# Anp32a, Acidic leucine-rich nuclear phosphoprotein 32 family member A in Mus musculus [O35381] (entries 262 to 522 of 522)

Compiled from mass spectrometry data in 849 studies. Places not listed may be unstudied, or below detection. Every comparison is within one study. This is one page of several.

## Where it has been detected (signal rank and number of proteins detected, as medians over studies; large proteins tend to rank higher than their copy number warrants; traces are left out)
- skeletal muscle: no. 760 of 3300 (13 studies, middle half 460 to 1100)
- bone marrow-derived macrophages: no. 870 of 4300 (12 studies, middle half 540 to 1200)
- oocytes: no. 830 of 3900 (3 studies, 430 to 1200)
- NSC-34 cells: no. 1100 of 6300 (1 study)
- medial prefrontal cortex: no. 670 of 2400 (1 study)
- thalamus: no. 990 of 5200 (2 studies, 670 to 1300)
- ileum: no. 550 of 1600 (3 studies, 450 to 610)
- corpus callosum: no. 990 of 5100 (2 studies, 840 to 1100)
- dorsal root ganglion: no. 1100 of 6600 (2 studies, 850 to 1400)
- 8-cell embryo: no. 690 of 2400 (3 studies, 450 to 820)
- heart infarct border zone: no. 770 of 2900 (1 study)
- cardiomyocytes: no. 1100 of 5800 (2 studies, 760 to 1400)
- soleus muscle: no. 940 of 4200 (7 studies, 270 to 1700)
- suprachiasmatic nucleus: no. 560 of 1500 (1 study)
- saliva: no. 760 of 2700 (1 study)
- blood plasma: no. 640 of 1900 (2 studies, 610 to 680)
- MEF cells: no. 1100 of 5100 (1 study)
- bronchoalveolar lavage fluid: no. 650 of 1900 (2 studies, 640 to 660)
- nucleus pulposus: no. 980 of 4300 (1 study)
- osteoclasts: no. 890 of 3400 (1 study)
- primary myoblasts: no. 1100 of 5000 (2 studies, 1000 to 1200)
- ventral tegmental area: no. 870 of 3200 (1 study)
- cortical astrocytes: no. 950 of 3900 (2 studies, 280 to 1600)
- diaphragm: no. 1200 of 6100 (1 study)
- MH22a cells: no. 1200 of 6300 (1 study)
- MIN6 cells: no. 1200 of 5600 (2 studies, 900 to 1500)
- colon absorptive progenitor cells: no. 650 of 1600 (1 study)
- podocytes: no. 1200 of 5500 (2 studies, 550 to 1800)
- aorta: no. 840 of 2800 (6 studies, 510 to 990)
- germinal vesicle oocytes: no. 990 of 3800 (2 studies, 830 to 1100)
- N9 microglia: no. 1300 of 6300 (1 study)
- spermatogonia: no. 1300 of 5900 (2 studies, 480 to 2100)
- ileum (Mus musculus with Schistosoma mansoni): no. 540 of 1100 (1 study)
- full-grown oocytes: no. 810 of 2200 (1 study)
- colon tuft cells: no. 510 of 830 (1 study)
- pericytes: no. 1300 of 5000 (1 study)
- mammary tumor cells: no. 950 of 2700 (1 study)
- hippocampal graft (Homo sapiens with Mus musculus): no. 1600 of 7600 (1 study)
- colon secretory progenitor cells: no. 620 of 1100 (1 study)
- aortic root: no. 920 of 2400 (1 study)
- tendon: no. 1000 of 3000 (2 studies, 500 to 1500)
- round spermatids: no. 1500 of 6100 (2 studies, 1300 to 1700)
- tibialis anterior muscle: no. 830 of 2000 (3 studies, 460 to 1000)
- reticulocytes: no. 840 of 2000 (1 study)
- frontal cortex: no. 1000 of 2800 (2 studies, 940 to 1100)
- subcutaneous adipose tissue: no. 1500 of 6200 (2 studies, 840 to 2200)
- caudate putamen: no. 750 of 1500 (1 study)
- ventral mesencephalon: no. 760 of 1500 (1 study)
- orthotopic ovarian tumor: no. 600 of 930 (1 study)
- primary neurons: no. 1400 of 5000 (2 studies, 310 to 2500)
- liver-recruited macrophages: no. 1400 of 4600 (1 study)
- cerebrospinal fluid: no. 880 of 1900 (3 studies, 630 to 1300)
- rectus femoris muscle: no. 1000 of 2700 (1 study)
- small intestine epithelium: no. 1300 of 4200 (2 studies, 1000 to 1600)
- 2-cell embryo: no. 880 of 1800 (2 studies, 800 to 970)
- dorsal root ganglion macrophages: no. 890 of 1900 (1 study)
- 1-cell embryo: no. 920 of 2000 (2 studies, 830 to 1000)
- late 2-cell embryo: no. 1500 of 5200 (2 studies, 490 to 2500)
- superior mesenteric artery: no. 1000 of 2400 (1 study)
- aortic arch: no. 920 of 1900 (2 studies, 690 to 1200)
- medial forebrain bundle: no. 810 of 1500 (1 study)
- flexor digitorum brevis muscle: no. 880 of 1700 (1 study)
- colon enterocytes: no. 840 of 1500 (1 study)
- sperm: no. 1400 of 4200 (3 studies, 1400 to 1500)
- metaphase II oocytes: no. 880 of 1600 (1 study)
- Hoxb8-FL cells: no. 1100 of 2600 (1 study)
- middle cerebral artery: no. 720 of 1100 (1 study)
- C2C12 cells: no. 1700 of 6100 (2 studies, 330 to 3100)
- blood myeloid cells: no. 1700 of 6000 (1 study)
- EpH4 cells: no. 940 of 1800 (1 study)
- colon epithelium (Mus musculus with Citrobacter rodentium): no. 1800 of 6300 (1 study)
- hippocampal slice culture: no. 970 of 1800 (1 study)
- MII oocytes: no. 1700 of 5200 (2 studies, 590 to 2800)
- extensor digitorum longus muscle: no. 950 of 1600 (1 study)
- mammary xenograft tumor (Homo sapiens with Mus musculus): no. 2200 of 8100 (1 study)
- ML-1 cells: no. 2000 of 7000 (1 study)
- late 1-cell embryo: no. 1800 of 5200 (2 studies, 510 to 3000)
- kidney (Mus musculus with Mouse kidney parvovirus): no. 1100 of 2100 (1 study)
- quadriceps muscle: no. 1400 of 3100 (3 studies, 1100 to 1400)
- gastrocnemius muscle: no. 1500 of 3400 (5 studies, 400 to 1800)
- gastric epithelial cells: no. 1700 of 4400 (1 study)
- cecal contents (microbial community with Mus musculus): no. 1100 of 1800 (1 study)
- intestinal crypts: no. 1600 of 3800 (2 studies, 1400 to 1800)
- urine: no. 1200 of 2000 (1 study)
- lymph node fibroblastic reticular cells: no. 1500 of 2800 (1 study)
- triceps brachii muscle: no. 1400 of 2000 (1 study)
- KPK cells: no. 2100 of 3700 (1 study)

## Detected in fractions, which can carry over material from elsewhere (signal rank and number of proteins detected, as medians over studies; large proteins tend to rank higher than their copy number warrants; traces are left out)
- brain, RNA-bound proteins (XRNAX): no. 22 of 670 (1 study)
- MIN6 cells, extracellular vesicles: no. 31 of 1100 (1 study)
- brain microvessels, microvascular fragments: no. 97 of 9100 (1 study)
- retina outer nuclear layer, outer nuclear layer: no. 65 of 3200 (1 study)
- cerebral cortex, cytosol: no. 140 of 8200 (1 study)
- lung, nuclear extract: no. 140 of 7400 (1 study)
- kidney, nuclear extract: no. 180 of 7200 (1 study)
- embryonic stem cells, chromatin: no. 130 of 3500 (5 studies, 52 to 910)
- bone marrow, cytoplasm: no. 200 of 7300 (1 study)
- cytotoxic T cells, culture medium: no. 76 of 1000 (1 study)
- epiblast stem cells, chromatin: no. 150 of 4000 (1 study)
- hippocampus, cytosol: no. 220 of 7800 (1 study)
- liver, nuclear extract: no. 210 of 6500 (1 study)
- early differentiated embryonic stem cells, chromatin: no. 170 of 4200 (1 study)
- hippocampus, soluble fraction: no. 110 of 1500 (1 study)
- stem cells, chromatin: no. 210 of 4300 (1 study)
- cortical cultures, culture medium (Mus musculus with Human alphaherpesvirus 1): no. 170 of 2600 (1 study)
- gonadal white adipocytes, culture medium: no. 290 of 6900 (1 study)
- brain, peptide fraction (molecular weight cut-off filtrate): no. 100 of 630 (1 study)
- retina photoreceptor segments, photoreceptor segments: no. 230 of 3000 (1 study)
- liver, post-nuclear supernatant: no. 260 of 3800 (1 study)
- mast cell intracellular traps, secretome: no. 90 of 440 (1 study)
- frontal cortex, synaptosomes: no. 250 of 3000 (1 study)
- iKras PDAC cells, RNA-bound proteins (OOPS interface): no. 220 of 2200 (1 study)
- cortical cultures, culture medium: no. 240 of 2500 (1 study)
- cortical neuron soma, soma: no. 380 of 5800 (1 study)
- bone marrow neutrophils, neutrophil extracellular traps: no. 340 of 4600 (1 study)
- mesothelial cells, cytosol: no. 350 of 4200 (1 study)
- astrocytes, culture medium: no. 320 of 3400 (1 study)
- bone marrow, membranes: no. 540 of 8500 (1 study)
- E0771 LM2 cells, plasma membrane: no. 340 of 3300 (1 study)
- dental epithelium, cytoplasm: no. 170 of 790 (1 study)
- embryonic stem cells, cytosol: no. 360 of 3300 (1 study)
- cancer-associated fibroblasts, culture medium: no. 380 of 3400 (1 study)
- brain, nucleus: no. 370 of 3100 (1 study)
- 8661 pancreatic cancer cells, culture medium: no. 340 of 2600 (1 study)
- bone marrow-derived macrophages, culture medium: no. 250 of 1200 (1 study)
- brain, pericentric heterochromatin: no. 390 of 2800 (1 study)
- bone marrow neutrophils, neutrophil extracellular traps (Mus musculus with SFTS virus): no. 480 of 4200 (1 study)
- 3T3-J2 fibroblasts, culture medium: no. 250 of 1100 (1 study)
- hepatocytes, culture medium: no. 280 of 1400 (1 study)
- Neuro-2a cells, soluble fraction: no. 300 of 1300 (1 study)
- MC38 cells, culture medium: no. 360 of 1800 (1 study)
- small intestinal epithelial cells, cytosol: no. 630 of 4900 (1 study)
- MH-S cells, extracellular vesicles: no. 620 of 4300 (1 study)
- T-cell blasts, exosomes: no. 530 of 3100 (1 study)
- liver, nucleus: no. 520 of 2800 (1 study)
- embryonic stem cells, nucleus: no. 730 of 5400 (2 studies, 300 to 1200)
- inferior colliculus, synaptosome-enriched P2 fraction: no. 690 of 4700 (1 study)
- liver, pericentric heterochromatin: no. 480 of 2100 (1 study)
- primary myoblasts, cytoplasm: no. 650 of 3800 (1 study)
- embryonic fibroblasts, membranes: no. 640 of 3700 (1 study)
- pluripotent stem cells, chromatin: no. 790 of 5600 (1 study)
- 9091 pancreatic cancer cells, culture medium: no. 560 of 2700 (1 study)
- liver, cytoplasm: no. 900 of 6600 (1 study)
- hippocampus, synaptosomes: no. 840 of 5600 (2 studies, 820 to 850)
- pancreatic cancer cells, culture medium: no. 610 of 2800 (1 study)
- brain, myelin: no. 460 of 1600 (1 study)
- liver, mitochondria: no. 610 of 2700 (1 study)
- cerebellum, synaptic membranes: no. 640 of 3000 (1 study)
- cerebral cortex, synaptosomes: no. 1100 of 8100 (1 study)
- skeletal muscle, soluble fraction: no. 700 of 3100 (1 study)
- spinal cord, insoluble fraction: no. 780 of 3800 (1 study)
- retina, membranes: no. 850 of 4200 (1 study)
- primary hepatocytes, culture medium: no. 760 of 2900 (1 study)
- T-cell blasts, T-cell immunological synaptosomes: no. 850 of 3300 (1 study)
- liver, membranes: no. 920 of 3500 (1 study)
- hepatic stellate cells, cytosol: no. 930 of 3100 (1 study)
- brown adipocytes, mitochondria: no. 960 of 3200 (1 study)
- striatum, synaptosomes: no. 1500 of 7800 (1 study)
- mesothelial cells, membranes: no. 1700 of 6000 (1 study)
- C2C12 cells, cytoplasm: no. 1900 of 6900 (1 study)
- cerebral cortex, synaptoneurosomes: no. 2200 of 8600 (1 study)

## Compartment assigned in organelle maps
- cytoplasm: liver

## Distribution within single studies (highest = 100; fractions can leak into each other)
- blastocyst 100, morula 18, germinal vesicle oocytes 14, 1-cell embryo 14, down to metaphase II oocytes 10
- glomerular endothelial cells 100, mesangial cells 53, podocytes 23
- spleen 100, thymus 93, lung 12, kidney 6
- blastocyst 100, morula 38, 8-cell embryo 24, 4-cell embryo 23, down to MII oocytes 19
- microglia 100, cultured microglia 12, BV-2 cells 10
- cerebellum 100, cerebral cortex 47, hippocampus 43
- liver 100, small intestine 78, spleen 75, bone marrow 67, down to stomach 33
- paw skin 100, dorsal root ganglion 11, dorsal spinal cord 10, sciatic nerve 9
- fractions of neural stem cells: cytosol 100, whole 58, nucleus 4
- fractions of 4T1 cells: 2800 g pellet 100, small extracellular vesicles 95, large extracellular vesicles 85, blebbisomes 38, down to motile vesicles 24

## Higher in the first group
- trametinib plus nintedanib (3 days) vs untreated [secreted proteins in concentrated culture supernatant of mouse 9091 pancreatic cancer cells]: 2.3× (n=3)
- trametinib plus nintedanib (7 days) vs untreated [secreted proteins in concentrated culture supernatant of mouse 9091 pancreatic cancer cells]: 3.1× (n=3)
- Spg11 knockout vs wild type, both after LPS priming and intracellular LPS [20,000×g organelle pellet of bone marrow-derived macrophages from mice]: 1.6× (n=4)
- Cstb knockout vs wild type [cerebellar synaptosomes of postnatal day 14 mice]: 1.5× (n=5)
- neonatal vs normal-hearing adult [cochleae of male BALB/c mice vs cochleae of adult male BALB/c mice]: 9.6× (n=3)
- day 3 vs day 0 of reprogramming, wild-type [mouse embryonic fibroblasts and early iPSC colonies during reprogramming with Yamanaka factors]: 3× (n=3)
- day 3 vs day 0 of reprogramming, CYLD-deficient [mouse embryonic fibroblasts and early iPSC colonies during reprogramming with Yamanaka factors]: 2.4× (n=3)
- 2i + LIF medium vs serum + LIF medium [chromatin purified by SPACE from 46C mouse embryonic stem cells]: 2× (n=2)
- 4 weeks high-fat diet then 4 weeks chow vs 8 weeks regular chow [epididymal visceral white adipose tissue of mice]: 1.7× (n=5)
- 96 h vs 0 h [mouse embryonic stem cell-derived gastruloids]: 1.8× (n=3)
- 120 h vs 0 h [mouse embryonic stem cell-derived gastruloids]: 1.9× (n=3)
- heterozygous Chchd10 mutant knock-in vs wild type [heart tissue of mice]: 1.3× (n=4)
- unilateral ureteral obstruction vs sham operation [kidney of adult mice]: 2.2× (n=5)
- MYC-driven hepatocellular carcinoma (MYC on) vs normal liver (MYC off) [liver of LAP-tTA/tetO-MYC mice]: 1.9× (n=9)
- Neisseria OMVs (50 µg/mL, 24 h) vs PBS [mouse macrophages in culture]: 1.5× (n=3)
- monocytic MDSC vs TAM [purified monocytic myeloid-derived suppressor cells differentiated ex vivo from bone marrow of C57BL/6 mice vs ex vivo differentiated bone marrow-derived myeloid cells of C57BL/6 mice cultured in B16F0-MCSF conditioned medium]: 4.9× (n=3)
- morula vs 8-cell embryo [mouse oocytes and preimplantation embryos]: 1.5× (n=3)
- round spermatids vs late diplotene spermatocytes [sorted male germ cells from mouse testis]: 1.5× (n=3)
- retinoic acid (36 h) vs untreated [in vitro cultured undifferentiated spermatogonia from mouse testis]: 1.3× (n=3)
- smooth muscle-specific LRP1 knockout vs wild type [superior mesenteric artery of 14-week-old mice]: 2.9× (n=4)
- human aromatase overexpression (AROM+) vs wild type [testis of 11-month-old male mice]: 1.9× (n=3)

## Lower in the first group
- LPS + IL-4 stimulation vs naive [primary B cells from mouse lymph nodes, activated in culture]: 2.5× (n=3)
- activated vs naive [primary B cells from mouse lymph nodes]: 1.8× (n=3)
- LPS and IL-4 (24 h) vs naive [CD19+ B cells sorted from lymph nodes of adult C57BL/6 mice]: 1.9× (n=3)
- anti-CD40 + IL-4 (40 h) vs naive [B cells purified from lymph nodes of adult C57BL/6 mice]: 2.1× (n=3)
- anti-IgM (40 h) vs naive [B cells purified from lymph nodes of adult C57BL/6 mice]: 1.5× (n=3)
- anti-IgM + anti-CD40 (40 h) vs naive [B cells purified from lymph nodes of adult C57BL/6 mice]: 1.6× (n=3)
- anti-IgM + anti-CD40 + IL-4 (40 h) vs naive [B cells purified from lymph nodes of adult C57BL/6 mice]: 1.9× (n=3)
- anti-IgM + IL-4 (40 h) vs naive [B cells purified from lymph nodes of adult C57BL/6 mice]: 2× (n=3)
- mTOR inhibitor (5 days) vs normal E4.5 [single pre-implantation mouse embryos]: 1.7× (n=4)
- Compound 27 Elovl1 inhibitor (7 days) vs vehicle [membrane fraction of bone marrow cells from INR leukemic mice co-cultured with bone marrow endothelial cells]: 1.6× (n=3)
- 3 months vs 1 month old, wild type [crude synaptic vesicle fraction from brains of mice]: 2.5× (n=3)
- CD3/CD28 activation for 24 h vs non-stimulated, empty vector [primary CD4+ T cells from mice transduced with an empty vector]: 1.8× (n=4)
- CD3/CD28 activation for 48 h vs non-stimulated, empty vector [primary CD4+ T cells from mice transduced with an empty vector]: 2.4× (n=4)
- CD3/CD28 stimulation for 48 h vs not stimulated, Foxk1 knockout [CD8+ T cells from wild-type mice]: 2.9× (n=4)
- wild-type C. rodentium-attached cells (6 dpi) vs uninfected [EpCAM+ colonic epithelial cells sorted from distal colon of C57BL/6 mice]: 2.7× (n=3)
- CRM12 C. rodentium-attached cells (6 dpi) vs uninfected [EpCAM+ colonic epithelial cells sorted from distal colon of C57BL/6 mice]: 3× (n=3)
- C. rodentium-attached vs non-attached cells, wild-type infection at 6 dpi [EpCAM+ colonic epithelial cells sorted from distal colon of C57BL/6 mice]: 1.6× (n=3)
- C. rodentium-attached vs non-attached cells, CRM12 infection at 6 dpi [EpCAM+ colonic epithelial cells sorted from distal colon of C57BL/6 mice]: 1.7× (n=3)
- CYLD-deficient vs wild-type, day 3 of reprogramming [mouse embryonic fibroblasts and early iPSC colonies during reprogramming with Yamanaka factors]: 1.8× (n=3)
- CYLD-deficient vs wild-type, day 4 of reprogramming [mouse embryonic fibroblasts and early iPSC colonies during reprogramming with Yamanaka factors]: 2.4× (n=3)
- 48 h of epiblast-like cell induction vs untreated [mouse embryonic stem cells (E14TG2a) differentiated towards epiblast-like cells]: 1.7× (n=4)
- 72 h of epiblast-like cell induction vs untreated [mouse embryonic stem cells (E14TG2a) differentiated towards epiblast-like cells]: 1.8× (n=4)
- epiblast-like stem cells (72 h) vs 2iL ground state [mouse E14Tg2a embryonic stem cells]: 1.9× (n=3)
- 2iL to serum/LIF for 3 days vs 2iL [mouse E14Tg2a embryonic stem cells]: 1.8× (n=3)
- 2iL to serum/LIF for 7 days vs 2iL [mouse E14Tg2a embryonic stem cells]: 1.8× (n=3)
- epiblast-like cells (48 h differentiation) vs naive embryonic stem cells, both wild type [epiblast-like cells differentiated for 48 h from mouse J1 embryonic stem cells vs naive mouse J1 embryonic stem cells cultured in 2i/LIF]: 1.9× (n=3)
- Elp3 knockout vs control, both DMSO [mouse EPP2 pancreatic cancer cells with doxycycline-induced Cas9]: 1.6× (n=5)
- Ctu1 knockout vs control, both with 50 nM rapamycin [mouse EPP2 pancreatic cancer cells with doxycycline-induced Cas9]: 1.7× (n=5)
- Elp3 knockout vs control, both with 50 nM rapamycin [mouse EPP2 pancreatic cancer cells with doxycycline-induced Cas9]: 1.8× (n=5)
- 48 h vs 0 h [mouse embryonic stem cell-derived gastruloids]: 1.6× (n=3)
- hepatocyte-specific Atg7 knockout vs control [cytoplasmic fraction of livers from 3-month-old C57BL/6 mice]: 1.5×
- alectinib vs DMSO [mouse lung tumor-derived cells expressing Eml4-Alk variant 1]: 6.7× (n=4)
- lorlatinib vs DMSO [mouse lung tumor-derived cells expressing Eml4-Alk variant 1]: 3.4× (n=4)
- osmotic stress (sucrose 450 mosm/L, 24 h) vs control medium, both mock transfected [mouse embryonic fibroblast (MEF) cells]: 1.7× (n=5)
- osmotic stress (sucrose 450 mosm/L, 24 h) vs control medium, both Bpgm knockdown [mouse embryonic fibroblast (MEF) cells]: 1.9× (n=5)
- 24 h activation with anti-CD3/CD28 vs resting, young mice [naive CD4+ T cells purified from spleens of mice]: 2.1× (n=3)
- postnatal day 5 vs day 2 [oocytes isolated from mouse ovaries]: 1.8× (n=6)
- activated (CD11a-positive) vs control (CD11a-negative) CD4+ T cells, in wild-type mice [flow-sorted splenic CD4+ T cells from Plasmodium chabaudi-infected mice at day 6 of infection]: 1.9× (n=3)
- activated (CD11a-positive) vs control (CD11a-negative) CD4+ T cells, in P2rx7 knockout mice [flow-sorted splenic CD4+ T cells from Plasmodium chabaudi-infected mice at day 6 of infection]: 2.1× (n=3)

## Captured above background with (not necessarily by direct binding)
- EdU pulse vs DMSO control, harvested immediately [streptavidin pull-downs of EdU-labelled DNA-bound proteins from murine polyomavirus-infected C57 mouse embryonic fibroblasts]: 3.2× (n=5)
- EdU pulse-chase (2 h) vs DMSO control with 2 h chase [streptavidin pull-downs of EdU-labelled DNA-bound proteins from murine polyomavirus-infected C57 mouse embryonic fibroblasts]: 4.2× (n=5)
- Uhrf1-FLAG pull-down vs untagged control [anti-FLAG pull-downs from DKO_0 mouse embryonic stem cells lacking Dnmt3a/3b after Dnmt1 knockdown reversal]: quantified only in Uhrf1-FLAG (n=3)
- wild-type Morc3-3xFLAG rescue pull-down vs untagged control pull-down [anti-FLAG pull-downs from crosslinked chromatin of mouse embryonic stem cells]: 18× (n=3)
- TET1 pull-down from wild-type cells vs Tet1 knockout cells [anti-TET1 ChIP-MS pull-downs from mouse embryonic stem cells grown in serum plus LIF]: 4.7× (n=3)
- anti-α5 IP vs anti-Gria2/3 control IP [immunoprecipitates from mouse hippocampus extract]: 2.6× (n=4)
- GR ChIP vs IgG ChIP, high-fat diet [anti-GR chromatin pull-downs from liver of mice on a high-fat diet vs anti-IgG chromatin pull-downs from liver of mice on a high-fat diet]: quantified only in HF GR (n=3)
- Foxl2 ChIP-SICAP vs no-antibody control [ovaries of adult mice, chromatin pull-downs]: quantified only in Foxl2 ChIP (n=2)

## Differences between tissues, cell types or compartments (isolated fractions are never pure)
- MoVes vs small EVs [extracellular vesicles from mouse 4T1 breast cancer cells]: 3.4× lower (n=3)
- MoVes vs large EVs [extracellular vesicles from mouse 4T1 breast cancer cells]: 4× lower (n=3)
- cerebellum vs hippocampus, males [Mus musculus synaptic membranes]: 5.7× higher (n=4)
- secretory progenitors and deep crypt secretory cells vs stem cells [Mus musculus]: 1.7× lower (n=3)
- dentate gyrus granule cells vs CA pyramidal cells [Mus musculus]: 3.1× higher (n=2)
- lung vs kidney [Mus musculus]: 1.8× higher (n=3)
- lung vs liver, ZT7 [Mus musculus nuclear extract]: 1.6× higher (n=3)
- mesangial cells vs endothelial cells [Mus musculus]: 1.7× lower (n=5)
- nucleus vs whole cell input [mouse neural stem cells]: 11× lower (n=4)
- nucleus vs cytosol [mouse neural stem cells]: 19× lower (n=4)
- podocytes vs endothelial cells [Mus musculus]: 3.7× lower (n=5)
- outer nuclear layer vs photoreceptor segments, in control mice [Mus musculus]: 3.5× higher (n=6)
- TIS vs parental cell lysate [Mus musculus T-cell blasts]: 5.1× lower (n=3)
- TIS vs parental cell lysate [Mus musculus T-cell blasts]: 2.6× lower (n=3)
- exosomes vs parental cell lysate [Mus musculus T-cell blasts]: 2.1× lower (n=3)
- CD8+ vs CD4+ T-cell blast lysate [Mus musculus T-cell blasts]: 1.5× lower (n=3)

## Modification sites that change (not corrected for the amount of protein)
- S17 phosphorylation (O35381): chronic insulin vs untreated, both insulin-stimulated [mouse 3T3-L1 adipocytes differentiated in culture]: 2.7× lower (n=4)
- S17 phosphorylation (O35381): pilocarpine-induced status epilepticus vs mock treatment, both 4 h after, diazepam given to both [hippocampus of adult male C57BL/6N mice]: 5.6× higher (n=4)
- S17 phosphorylation (O35381): pilocarpine-induced status epilepticus vs mock treatment, both 24 h after, diazepam given to both [hippocampus of adult male C57BL/6N mice]: 3.4× higher (n=4)
- S77 phosphorylation (O35381): 450 mOsm/l medium vs 350 mOsm/l control, both at 37 °C [quiescent primary lung fibroblasts from mice, grown to confluence in culture]: 1.7× lower (n=2)
- S77 phosphorylation (O35381): 32 °C vs 37 °C, both in 350 mOsm/l medium [quiescent primary lung fibroblasts from mice, grown to confluence in culture]: 2.4× lower (n=2)
- T15 phosphorylation (O35381): JAK2 V617F vs wild-type JAK2, both untreated [mouse Ba/F3 pro-B cells expressing JAK2]: 16× lower (n=4)